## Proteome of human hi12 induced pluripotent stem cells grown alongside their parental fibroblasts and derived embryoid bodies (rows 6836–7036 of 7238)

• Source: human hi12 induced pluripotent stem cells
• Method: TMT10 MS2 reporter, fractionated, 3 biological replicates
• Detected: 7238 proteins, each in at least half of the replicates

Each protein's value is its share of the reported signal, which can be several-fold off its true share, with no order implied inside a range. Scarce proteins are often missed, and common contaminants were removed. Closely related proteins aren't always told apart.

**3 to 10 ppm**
Symbol	Accession	Name
ABAT	P80404	4-aminobutyrate aminotransferase, mitochondrial
ABCB8	Q9NUT2	Mitochondrial potassium channel ATP-binding subunit
ACADS	P16219	Short-chain specific acyl-CoA dehydrogenase, mitochondrial
ACOT8	O14734	Acyl-coenzyme A thioesterase 8
AEBP2	Q6ZN18	Zinc finger protein AEBP2
AGPAT3	Q9NRZ7	1-acyl-sn-glycerol-3-phosphate acyltransferase gamma
AKAP10	O43572	A-kinase anchor protein 10, mitochondrial
ALKBH1	Q13686	Nucleic acid dioxygenase ALKBH1
ANKRD27	Q96NW4	Ankyrin repeat domain-containing protein 27
ANKRD49	Q8WVL7	Ankyrin repeat domain-containing protein 49
AP1AR	Q63HQ0	AP-1 complex-associated regulatory protein
AP1S2	P56377	AP-1 complex subunit sigma-2
AP4B1	Q9Y6B7	AP-4 complex subunit beta-1
AP5S1	Q9NUS5	AP-5 complex subunit sigma-1
APBA1	Q02410	Amyloid-beta A4 precursor protein-binding family A member 1
ARHGEF19	Q8IW93	Rho guanine nucleotide exchange factor 19
ATG10	Q9H0Y0	Ubiquitin-like-conjugating enzyme ATG10
ATP11A	P98196	Phospholipid-transporting ATPase IH
ATP7A	Q04656	Copper-transporting ATPase 1
AUH	Q13825	Methylglutaconyl-CoA hydratase, mitochondrial
AVL9	Q8NBF6	Late secretory pathway protein AVL9 homolog
BCL7C	Q8WUZ0	B-cell CLL/lymphoma 7 protein family member C
BLOC1S3	Q6QNY0	Biogenesis of lysosome-related organelles complex 1 subunit 3
BLOC1S4	Q9NUP1	Biogenesis of lysosome-related organelles complex 1 subunit 4
BMPR1A	P36894	Bone morphogenetic protein receptor type-1A
C1orf43	Q9BWL3	Protein C1orf43
C1orf50	Q9BV19	Uncharacterized protein C1orf50
CAMK1	Q14012	Calcium/calmodulin-dependent protein kinase type 1
CARD19	Q96LW7	Caspase recruitment domain-containing protein 19
CAV2	P51636	Caveolin-2
CDC26	Q8NHZ8	Anaphase-promoting complex subunit CDC26
CDC42EP3	Q9UKI2	Cdc42 effector protein 3
CEBPD	P49716	CCAAT/enhancer-binding protein delta
CENPX	A8MT69	Centromere protein X
CFAP97	Q9P2B7	Cilia- and flagella-associated protein 97
CHTF8	P0CG13	Chromosome transmission fidelity protein 8 homolog
CIAO3	Q9H6Q4	Cytosolic iron-sulfur assembly component 3
CLEC3B	P05452	Tetranectin
CLK1	P49759	Dual specificity protein kinase CLK1
CLN6	Q9NWW5	Ceroid-lipofuscinosis neuronal protein 6
CYB5R4	Q7L1T6	Cytochrome b5 reductase 4
CYP1B1	Q16678	Cytochrome P450 1B1
CYP27A1	Q02318	Sterol 26-hydroxylase, mitochondrial
CYSTM1	Q9H1C7	Cysteine-rich and transmembrane domain-containing protein 1
CYTH3	O43739	Cytohesin-3
DEF8	Q6ZN54	Differentially expressed in FDCP 8 homolog
DENND5A	Q6IQ26	DENN domain-containing protein 5A
DES	P17661	Desmin
DGCR2	P98153	Integral membrane protein DGCR2/IDD
DGCR6L/DGCR6	Q9BY27	Protein DGCR6L
DHX32	Q7L7V1	Putative pre-mRNA-splicing factor ATP-dependent RNA helicase DHX32
DOCK9	Q9BZ29	Dedicator of cytokinesis protein 9
DTNB	O60941	Dystrobrevin beta
DVL3	Q92997	Segment polarity protein dishevelled homolog DVL-3
DYNC2LI1	Q8TCX1	Cytoplasmic dynein 2 light intermediate chain 1
EDEM3	Q9BZQ6	ER degradation-enhancing alpha-mannosidase-like protein 3
EDIL3	O43854	EGF-like repeat and discoidin I-like domain-containing protein 3
EID2	Q8N6I1	EP300-interacting inhibitor of differentiation 2
EIF4EBP1	Q13541	Eukaryotic translation initiation factor 4E-binding protein 1
ELF1	P32519	ETS-related transcription factor Elf-1
ENTPD5	O75356	Nucleoside diphosphate phosphatase ENTPD5
EPC2	Q52LR7	Enhancer of polycomb homolog 2
EPS8L1	Q8TE68	Epidermal growth factor receptor kinase substrate 8-like protein 1
ERBB4	Q15303	Receptor tyrosine-protein kinase erbB-4
ETV3	P41162	ETS translocation variant 3
EVI5L	Q96CN4	EVI5-like protein
FAM168A	Q92567	Protein FAM168A
FAM171A1	Q5VUB5	Protein FAM171A1
FBH1	Q8NFZ0	F-box DNA helicase 1
FBXO3	Q9UK99	F-box only protein 3
FBXO31	Q5XUX0	F-box only protein 31
FLT1	P17948	Vascular endothelial growth factor receptor 1
FOXP4	Q8IVH2	Forkhead box protein P4
FZD6	O60353	Frizzled-6
GARRE1	O15063	Granule associated Rac and RHOG effector protein 1
GDPGP1	Q6ZNW5	GDP-D-glucose phosphorylase 1
GEMIN7	Q9H840	Gem-associated protein 7
GIPC2	Q8TF65	PDZ domain-containing protein GIPC2
GLCCI1	Q86VQ1	Glucocorticoid-induced transcript 1 protein
GMEB1	Q9Y692	Glucocorticoid modulatory element-binding protein 1
GMPR	P36959	GMP reductase 1
GNAI1	P63096	Guanine nucleotide-binding protein G(i) subunit alpha-1
GSK3A	P49840	Glycogen synthase kinase-3 alpha
HASPIN	Q8TF76	Serine/threonine-protein kinase haspin
HOXB7	P09629	Homeobox protein Hox-B7
IDH3G	P51553	Isocitrate dehydrogenase [NAD] subunit gamma, mitochondrial
IFT122	Q9HBG6	Intraflagellar transport protein 122 homolog
IFT20	Q8IY31	Intraflagellar transport protein 20 homolog
IFT57	Q9NWB7	Intraflagellar transport protein 57 homolog
IL13RA1	P78552	Interleukin-13 receptor subunit alpha-1
ILDR2	Q71H61	Immunoglobulin-like domain-containing receptor 2
ISOC2	Q96AB3	Isochorismatase domain-containing protein 2
JUN	P05412	Transcription factor Jun
KATNAL1	Q9BW62	Katanin p60 ATPase-containing subunit A-like 1
KCNMA1	A0A1W2PQK5	Calcium-activated potassium channel subunit alpha-1
KHDRBS2	Q5VWX1	KH domain-containing, RNA-binding, signal transduction-associated protein 2
KHNYN	O15037	Protein KHNYN
KIAA0513	O60268	Uncharacterized protein KIAA0513
KIAA1549	Q9HCM3	UPF0606 protein KIAA1549
KIF18A	Q8NI77	Kinesin-like protein KIF18A
KMT2C	Q8NEZ4	Histone-lysine N-methyltransferase 2C
LARGE2	Q8N3Y3	Xylosyl- and glucuronyltransferase LARGE2
LARP6	Q9BRS8	La-related protein 6
LATS1	O95835	Serine/threonine-protein kinase LATS1
LIN7A	O14910	Protein lin-7 homolog A
LRRC14	Q15048	Leucine-rich repeat-containing protein 14
LRRC20	Q8TCA0	Leucine-rich repeat-containing protein 20
LZTS1	Q9Y250	Leucine zipper putative tumor suppressor 1
MAB21L1	Q13394	Putative nucleotidyltransferase MAB21L1
MAGI3	Q5TCQ9	Membrane-associated guanylate kinase, WW and PDZ domain-containing protein 3
MAP3K2	Q9Y2U5	Mitogen-activated protein kinase kinase kinase 2
MAPK1IP1L	Q8NDC0	MAPK-interacting and spindle-stabilizing protein-like
MAST1	Q9Y2H9	Microtubule-associated serine/threonine-protein kinase 1
MED9	Q9NWA0	Mediator of RNA polymerase II transcription subunit 9
MEGF6	O75095	Multiple epidermal growth factor-like domains protein 6
MEGF8	Q7Z7M0	Multiple epidermal growth factor-like domains protein 8
MELTF	P08582	Melanotransferrin
METAP1D	Q6UB28	Methionine aminopeptidase 1D, mitochondrial
MIGA2	Q7L4E1	Mitoguardin 2
MMAA	Q8IVH4	Methylmalonic aciduria type A protein, mitochondrial
MMADHC	Q9H3L0	Cobalamin trafficking protein CblD
MTCL3	Q5TF21	Microtubule cross-linking factor 3
MUL1	Q969V5	Mitochondrial ubiquitin ligase activator of NFKB 1
NCBP2AS2	Q69YL0	Protein NCBP2AS2
NDOR1	Q9UHB4	NADPH-dependent diflavin oxidoreductase 1
NHS	Q6T4R5	Actin remodeling regulator NHS
NUBP2	Q9Y5Y2	Cytosolic Fe-S cluster assembly factor NUBP2
OAS3	Q9Y6K5	2'-5'-oligoadenylate synthase 3
OSBPL6	Q9BZF3	Oxysterol-binding protein-related protein 6
OTUD3	Q5T2D3	OTU domain-containing protein 3
PHETA2	Q6ICB4	Sesquipedalian-2
PHF12	Q96QT6	PHD finger protein 12
PHKA2	P46019	Phosphorylase b kinase regulatory subunit alpha, liver isoform
PIK3CB	P42338	Phosphatidylinositol 4,5-bisphosphate 3-kinase catalytic subunit beta isoform
PLEKHJ1	Q9NW61	Pleckstrin homology domain-containing family J member 1
POGK	Q9P215	Pogo transposable element with KRAB domain
PPP1R12B	O60237	Protein phosphatase 1 regulatory subunit 12B
PPP1R14B	Q96C90	Protein phosphatase 1 regulatory subunit 14B
PPP1R17	O96001	Protein phosphatase 1 regulatory subunit 17
PPP4R3B	Q5MIZ7	Serine/threonine-protein phosphatase 4 regulatory subunit 3B
PRKCZ	Q05513	Protein kinase C zeta type
PROCR	Q9UNN8	Endothelial protein C receptor
PRPH	P41219	Peripherin
PTGR3	Q8N4Q0	Prostaglandin reductase 3
R3HCC1	Q9Y3T6	R3H and coiled-coil domain-containing protein 1
R3HCC1L	Q7Z5L2	Coiled-coil domain-containing protein R3HCC1L
R3HDM4	Q96D70	R3H domain-containing protein 4
RAPGEF2	Q9Y4G8	Rap guanine nucleotide exchange factor 2
RFK	Q969G6	Riboflavin kinase
RMND5B	Q96G75	E3 ubiquitin-protein transferase RMND5B
RNF13	O43567	E3 ubiquitin-protein ligase RNF13
RSPRY1	Q96DX4	RING finger and SPRY domain-containing protein 1
SAMD9	Q5K651	Sterile alpha motif domain-containing protein 9
SCFD2	Q8WU76	Sec1 family domain-containing protein 2
SETD6	Q8TBK2	N-lysine methyltransferase SETD6
SGCB	Q16585	Beta-sarcoglycan
SIDT2	Q8NBJ9	SID1 transmembrane family member 2
SIPA1L2	Q9P2F8	Signal-induced proliferation-associated 1-like protein 2
SLC16A7	O60669	Monocarboxylate transporter 2
SLC20A2	Q08357	Sodium-dependent phosphate transporter 2
SLC27A3	Q5K4L6	Long-chain fatty acid transport protein 3
SLC30A5	Q8TAD4	Proton-coupled zinc antiporter SLC30A5
SLC31A1	O15431	High affinity copper uptake protein 1
SLC5A3	P53794	Sodium/myo-inositol cotransporter
SPATA2	Q9UM82	Spermatogenesis-associated protein 2
ST6GAL1	P15907	Beta-galactoside alpha-2,6-sialyltransferase 1
ST7	Q9NRC1	Suppressor of tumorigenicity 7 protein
STEAP1	Q9UHE8	STEAP1 protein
STEAP3	Q658P3	Metalloreductase STEAP3
STK17B	O94768	Serine/threonine-protein kinase 17B
STMN3	Q9NZ72	Stathmin-3
STYX	Q8WUJ0	Serine/threonine/tyrosine-interacting protein
SUCO	Q9UBS9	SUN domain-containing ossification factor
SULT1A4/SULT1A3/SULT1A1	P0DMN0	Sulfotransferase 1A4
TBC1D10A	Q9BXI6	TBC1 domain family member 10A
TBCEL	Q5QJ74	Tubulin-specific chaperone cofactor E-like protein
TBL1X	O60907	F-box-like/WD repeat-containing protein TBL1X
TLCD3A	Q8TBR7	TLC domain-containing protein 3A
TLE4	Q04727	Transducin-like enhancer protein 4
TMEM231	Q9H6L2	Transmembrane protein 231
TMEM256	Q8N2U0	Transmembrane protein 256
TMEM67	Q5HYA8	Meckelin
TPPP3	Q9BW30	Tubulin polymerization-promoting protein family member 3
TRIML2	Q8N7C3	Probable E3 ubiquitin-protein ligase TRIML2
TTC31	Q49AM3	Tetratricopeptide repeat protein 31
TXNDC15	Q96J42	Thioredoxin domain-containing protein 15
TYSND1	Q2T9J0	Peroxisomal leader peptide-processing protease
UBE2B	P63146	Ubiquitin-conjugating enzyme E2 B
VAMP2	P63027	Vesicle-associated membrane protein 2
VEZF1	Q14119	Vascular endothelial zinc finger 1
VMP1	Q96GC9	Vacuole membrane protein 1
VPS13B	Q7Z7G8	Intermembrane lipid transfer protein VPS13B
WDR19	Q8NEZ3	WD repeat-containing protein 19
ZBTB10	Q96DT7	Zinc finger and BTB domain-containing protein 10
ZMAT5	Q9UDW3	Zinc finger matrin-type protein 5
ZNF280D	Q6N043	Zinc finger protein 280D
ZNF580	Q9UK33	Zinc finger protein 580
ZNF691	Q5VV52	Zinc finger protein 691
ZNF773/ZNF419/ZNF594	Q6PK81	Zinc finger protein 773
ZSCAN18	Q8TBC5	Zinc finger and SCAN domain-containing protein 18
ZSCAN21	Q9Y5A6	Zinc finger and SCAN domain-containing protein 21